PF3D7_1421900 (Copper transport protein) in Plasmodium falciparum

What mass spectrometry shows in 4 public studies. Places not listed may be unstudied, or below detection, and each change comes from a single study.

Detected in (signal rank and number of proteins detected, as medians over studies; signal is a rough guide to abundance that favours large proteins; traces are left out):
cultured cells; #730 of 3800 (2 studies, 570 to 880)
cultured cells (Plasmodium falciparum with Homo sapiens); #1700 of 2500 (1 study)
asexual blood stage (Plasmodium falciparum with Homo sapiens); #3700 of 5900 (1 study)